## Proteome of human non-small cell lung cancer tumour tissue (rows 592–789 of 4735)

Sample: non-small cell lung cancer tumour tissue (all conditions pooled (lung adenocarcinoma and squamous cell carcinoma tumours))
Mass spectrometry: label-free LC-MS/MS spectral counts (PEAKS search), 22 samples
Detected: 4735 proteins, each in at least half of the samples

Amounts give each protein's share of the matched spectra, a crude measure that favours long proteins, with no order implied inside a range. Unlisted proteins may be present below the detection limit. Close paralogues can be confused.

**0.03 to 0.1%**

| symbol | accession | name |
| --- | --- | --- |
| ABCE1 | P61221 | ATP-binding cassette sub-family E member 1 |
| ACAA1 | P09110 | 3-ketoacyl-CoA thiolase, peroxisomal |
| ACSL1 | P33121 | Long-chain-fatty-acid--CoA ligase 1 |
| ADD1 | P35611 | Alpha-adducin |
| ADH5 | P11766 | Alcohol dehydrogenase class-3 |
| ADK | P55263 | Adenosine kinase |
| ADSS2 | P30520 | Adenylosuccinate synthetase isozyme 2 |
| AFDN | P55196 | Afadin |
| AGL | P35573 | Glycogen debranching enzyme |
| AHCY | P23526 | Adenosylhomocysteinase |
| AHSG | P02765 | Alpha-2-HS-glycoprotein |
| AIFM1 | O95831 | Apoptosis-inducing factor 1, mitochondrial |
| AKAP13 | Q12802 | A-kinase anchor protein 13 |
| AKR1B1 | P15121 | Aldo-keto reductase family 1 member B1 |
| ALDH1B1 | P30837 | Aldehyde dehydrogenase X, mitochondrial |
| ALDH1L2 | Q3SY69 | Mitochondrial 10-formyltetrahydrofolate dehydrogenase |
| ALDH6A1 | Q02252 | Methylmalonate-semialdehyde/malonate-semialdehyde dehydrogenase [acylating], mitochondrial |
| AMBP | P02760 | Protein AMBP |
| ANK1 | P16157 | Ankyrin-1 |
| APEH | P13798 | Acylamino-acid-releasing enzyme |
| APMAP | Q9HDC9 | Adipocyte plasma membrane-associated protein |
| APOA4 | P06727 | Apolipoprotein A-IV |
| APOE | P02649 | Apolipoprotein E |
| APRT | P07741 | Adenine phosphoribosyltransferase |
| ARHGEF1 | Q92888 | Rho guanine nucleotide exchange factor 1 |
| ARPC5 | O15511 | Actin-related protein 2/3 complex subunit 5 |
| ASAH1 | Q13510 | Acid ceramidase |
| ATP5PD | O75947 | ATP synthase peripheral stalk subunit d, mitochondrial |
| BCAM | P50895 | Basal cell adhesion molecule |
| C1S | P09871 | Complement C1s subcomponent |
| C9 | P02748 | Complement component C9 |
| CA2 | P00918 | Carbonic anhydrase 2 |
| CAVIN1 | Q6NZI2 | Caveolae-associated protein 1 |
| CDV3 | Q9UKY7 | Protein CDV3 homolog |
| CKB | P12277 | Creatine kinase B-type |
| CNN1 | P51911 | Calponin-1 |
| CNN3 | Q15417 | Calponin-3 |
| CNOT1 | A5YKK6 | CCR4-NOT transcription complex subunit 1 |
| COL1A2 | P08123 | Collagen alpha-2(I) chain |
| COL6A2 | P12110 | Collagen alpha-2(VI) chain |
| COPS4 | Q9BT78 | COP9 signalosome complex subunit 4 |
| CORO7 | P57737 | Coronin-7 |
| CRKL | P46109 | Crk-like protein |
| CRYZ | Q08257 | Quinone oxidoreductase |
| CSK | P41240 | Tyrosine-protein kinase CSK |
| CSRP1 | P21291 | Cysteine and glycine-rich protein 1 |
| CTSZ | Q9UBR2 | Cathepsin Z |
| CTTN | Q14247 | Src substrate cortactin |
| CYB5R1 | Q9UHQ9 | NADH-cytochrome b5 reductase 1 |
| CYRIB | Q9NUQ9 | CYFIP-related Rac1 interactor B |
| DBNL | Q9UJU6 | Drebrin-like protein |
| DCTN2 | Q13561 | Dynactin subunit 2 |
| DDX3X | O00571 | ATP-dependent RNA helicase DDX3X |
| DECR1 | Q16698 | 2,4-dienoyl-CoA reductase [(3E)-enoyl-CoA-producing], mitochondrial |
| DNAJC3 | Q13217 | DnaJ homolog subfamily C member 3 |
| DNPEP | Q9ULA0 | Aspartyl aminopeptidase |
| ECHS1 | P30084 | Enoyl-CoA hydratase, mitochondrial |
| EEF1B2 | P24534 | Elongation factor 1-beta |
| EFEMP1 | Q12805 | EGF-containing fibulin-like extracellular matrix protein 1 |
| EHD4 | Q9H223 | EH domain-containing protein 4 |
| EIF2S2 | P20042 | Eukaryotic translation initiation factor 2 subunit 2 |
| EIF3D | O15371 | Eukaryotic translation initiation factor 3 subunit D |
| EIF3L | Q9Y262 | Eukaryotic translation initiation factor 3 subunit L |
| EIF4G2 | P78344 | Eukaryotic translation initiation factor 4 gamma 2 |
| EIF5B | O60841 | Eukaryotic translation initiation factor 5B |
| EPS15 | P42566 | Epidermal growth factor receptor substrate 15 |
| ERP29 | P30040 | Endoplasmic reticulum resident protein 29 |
| ETF1 | P62495 | Eukaryotic peptide chain release factor subunit 1 |
| ETFA | P13804 | Electron transfer flavoprotein subunit alpha, mitochondrial |
| ETFB | P38117 | Electron transfer flavoprotein subunit beta |
| FABP5 | Q01469 | Fatty acid-binding protein 5 |
| FLOT1 | O75955 | Flotillin-1 |
| GBE1 | Q04446 | 1,4-alpha-glucan-branching enzyme |
| GBF1 | Q92538 | Golgi-specific brefeldin A-resistance guanine nucleotide exchange factor 1 |
| GBP1 | P32455 | Guanylate-binding protein 1 |
| GLS | O94925 | Glutaminase kidney isoform, mitochondrial |
| GMPPB | Q9Y5P6 | Mannose-1-phosphate guanylyltransferase catalytic subunit beta |
| GMPS | P49915 | GMP synthase [glutamine-hydrolyzing] |
| GPX1 | P07203 | Glutathione peroxidase 1 |
| GSTO1 | P78417 | Glutathione S-transferase omega-1 |
| HEXB | P07686 | Beta-hexosaminidase subunit beta |
| HNRNPC | P07910 | Heterogeneous nuclear ribonucleoproteins C1/C2 |
| HNRNPF | P52597 | Heterogeneous nuclear ribonucleoprotein F |
| HRG | P04196 | Histidine-rich glycoprotein |
| ICAM1 | P05362 | Intercellular adhesion molecule 1 |
| INF2 | Q27J81 | Inverted formin-2 |
| ITGA2 | P17301 | Integrin alpha-2 |
| ITGB4 | P16144 | Integrin beta-4 |
| ITPR3 | Q14573 | Inositol 1,4,5-trisphosphate-gated calcium channel ITPR3 |
| KCTD12 | Q96CX2 | BTB/POZ domain-containing protein KCTD12 |
| KLC1 | Q07866 | Kinesin light chain 1 |
| LETM1 | O95202 | Mitochondrial proton/calcium exchanger protein |
| LMO7 | Q8WWI1 | LIM domain only protein 7 |
| LRRFIP1 | Q32MZ4 | Leucine-rich repeat flightless-interacting protein 1 |
| MAPRE1 | Q15691 | Microtubule-associated protein RP/EB family member 1 |
| ME2 | P23368 | NAD-dependent malic enzyme, mitochondrial |
| MYL6 | P60660 | Myosin light polypeptide 6 |
| MZB1 | Q8WU39 | Marginal zone B- and B1-cell-specific protein |
| NAP1L1 | P55209 | Nucleosome assembly protein 1-like 1 |
| NAPRT | Q6XQN6 | Nicotinate phosphoribosyltransferase |
| NASP | P49321 | Nuclear autoantigenic sperm protein |
| NES | P48681 | Nestin |
| NIBAN1 | Q9BZQ8 | Protein Niban 1 |
| NIT2 | Q9NQR4 | Omega-amidase NIT2 |
| NONO | Q15233 | Non-POU domain-containing octamer-binding protein |
| NPLOC4 | Q8TAT6 | Nuclear protein localization protein 4 homolog |
| NSUN2 | Q08J23 | RNA cytosine C(5)-methyltransferase NSUN2 |
| NUCB1 | Q02818 | Nucleobindin-1 |
| NUP205 | Q92621 | Nuclear pore complex protein Nup205 |
| OPA1 | O60313 | Dynamin-like GTPase OPA1, mitochondrial |
| P4HA1 | P13674 | Prolyl 4-hydroxylase subunit alpha-1 |
| PAICS | P22234 | Bifunctional phosphoribosylaminoimidazole carboxylase/phosphoribosylaminoimidazole succinocarboxamide synthetase |
| PDHA1 | P08559 | Pyruvate dehydrogenase E1 component subunit alpha, somatic form, mitochondrial |
| PDHB | P11177 | Pyruvate dehydrogenase E1 component subunit beta, mitochondrial |
| PDIA5 | Q14554 | Protein disulfide-isomerase A5 |
| PDLIM7 | Q9NR12 | PDZ and LIM domain protein 7 |
| PDXDC1 | Q6P996 | Pyridoxal-dependent decarboxylase domain-containing protein 1 |
| PECAM1 | P16284 | Platelet endothelial cell adhesion molecule |
| PEPD | P12955 | Xaa-Pro dipeptidase |
| PFAS | O15067 | Phosphoribosylformylglycinamidine synthase |
| PGLS | O95336 | 6-phosphogluconolactonase |
| PITRM1 | Q5JRX3 | Presequence protease, mitochondrial |
| PLOD1 | Q02809 | Procollagen-lysine,2-oxoglutarate 5-dioxygenase 1 |
| PON2 | Q15165 | Serum paraoxonase/arylesterase 2 |
| POR | P16435 | NADPH--cytochrome P450 reductase |
| PPP1CB | P62140 | Serine/threonine-protein phosphatase PP1-beta catalytic subunit |
| PPP2CB | P62714 | Serine/threonine-protein phosphatase 2A catalytic subunit beta isoform |
| PRDX3 | P30048 | Thioredoxin-dependent peroxide reductase, mitochondrial |
| PRKAR2A | P13861 | cAMP-dependent protein kinase type II-alpha regulatory subunit |
| PRMT1 | Q99873 | Protein arginine N-methyltransferase 1 |
| PRPF19 | Q9UMS4 | Pre-mRNA-processing factor 19 |
| PSMA2 | P25787 | Proteasome subunit alpha type-2 |
| PSMA5 | P28066 | Proteasome subunit alpha type-5 |
| PSMA6 | P60900 | Proteasome subunit alpha type-6 |
| PSMB4 | P28070 | Proteasome subunit beta type-4 |
| PSMC1 | P62191 | 26S proteasome regulatory subunit 4 |
| PSMC6 | P62333 | 26S proteasome regulatory subunit 10B |
| PSMD3 | O43242 | 26S proteasome non-ATPase regulatory subunit 3 |
| PSMD5 | Q16401 | 26S proteasome non-ATPase regulatory subunit 5 |
| PSMD6 | Q15008 | 26S proteasome non-ATPase regulatory subunit 6 |
| PUF60 | Q9UHX1 | Poly(U)-binding-splicing factor PUF60 |
| RAB2A | P61019 | Ras-related protein Rab-2A |
| RAB5C | P51148 | Ras-related protein Rab-5C |
| RAB7A | P51149 | Ras-related protein Rab-7a |
| RAD23B | P54727 | UV excision repair protein RAD23 homolog B |
| RCN1 | Q15293 | Reticulocalbin-1 |
| RO60 | P10155 | RNA-binding protein RO60 |
| ROCK2 | O75116 | Rho-associated protein kinase 2 |
| RPL3 | P39023 | Large ribosomal subunit protein uL3 |
| RPS4X | P62701 | Small ribosomal subunit protein eS4, X isoform |
| RPS6KA3 | P51812 | Ribosomal protein S6 kinase alpha-3 |
| RTN4 | Q9NQC3 | Reticulon-4 |
| RTRAF | Q9Y224 | RNA transcription, translation and transport factor protein |
| SAFB | Q15424 | Scaffold attachment factor B1 |
| SARS1 | P49591 | Serine--tRNA ligase, cytoplasmic |
| SART3 | Q15020 | Spliceosome associated factor 3, U4/U6 recycling protein |
| SCARB2 | Q14108 | Lysosome membrane protein 2 |
| SCP2 | P22307 | Sterol carrier protein 2 |
| SEC23B | Q15437 | Protein transport protein Sec23B |
| SEC24D | O94855 | Protein transport protein Sec24D |
| SERPINB9 | P50453 | Serpin B9 |
| SERPINC1 | P01008 | Antithrombin-III |
| SERPING1 | P05155 | Plasma protease C1 inhibitor |
| SET | Q01105 | Protein SET |
| SF3A1 | Q15459 | Splicing factor 3A subunit 1 |
| SF3A3 | Q12874 | Splicing factor 3A subunit 3 |
| SFN | P31947 | 14-3-3 protein sigma |
| SFXN3 | Q9BWM7 | Sideroflexin-3 |
| SHMT2 | P34897 | Serine hydroxymethyltransferase, mitochondrial |
| SLC25A12 | O75746 | Electrogenic aspartate/glutamate antiporter SLC25A12, mitochondrial |
| SLC25A24 | Q6NUK1 | Mitochondrial adenyl nucleotide antiporter SLC25A24 |
| SLC25A5 | P05141 | ADP/ATP translocase 2 |
| SLC3A2 | P08195 | Amino acid transporter heavy chain SLC3A2 |
| SMARCC2 | Q8TAQ2 | SWI/SNF complex subunit SMARCC2 |
| SNX2 | O60749 | Sorting nexin-2 |
| SPTB | P11277 | Spectrin beta chain, erythrocytic |
| STXBP2 | Q15833 | Syntaxin-binding protein 2 |
| SUN2 | Q9UH99 | SUN domain-containing protein 2 |
| TALDO1 | P37837 | Transaldolase |
| TAP1 | Q03518 | Antigen peptide transporter 1 |
| TJP1 | Q07157 | Tight junction protein 1 |
| TKFC | Q3LXA3 | Triokinase/FMN cyclase |
| TLN2 | Q9Y4G6 | Talin-2 |
| TOMM70 | O94826 | Mitochondrial import receptor subunit TOM70 |
| TPD52L2 | O43399 | Tumor protein D54 |
| TPM1 | P09493 | Tropomyosin alpha-1 chain |
| TPP1 | O14773 | Tripeptidyl-peptidase 1 |
| TRAP1 | Q12931 | Heat shock protein 75 kDa, mitochondrial |
| TTLL12 | Q14166 | Tubulin--tyrosine ligase-like protein 12 |
| TXNL1 | O43396 | Thioredoxin-like protein 1 |
| UBAP2L | Q14157 | Ubiquitin-associated protein 2-like |
| VASP | P50552 | Vasodilator-stimulated phosphoprotein |
| VDAC3 | Q9Y277 | Non-selective voltage-gated ion channel VDAC3 |
| VPS4B | O75351 | Vacuolar protein sorting-associated protein 4B |
| XPNPEP1 | Q9NQW7 | Xaa-Pro aminopeptidase 1 |
| YARS1 | P54577 | Tyrosine--tRNA ligase, cytoplasmic |
| YWHAQ | P27348 | 14-3-3 protein theta |
| ZC3HAV1 | Q7Z2W4 | Zinc finger CCCH-type antiviral protein 1 |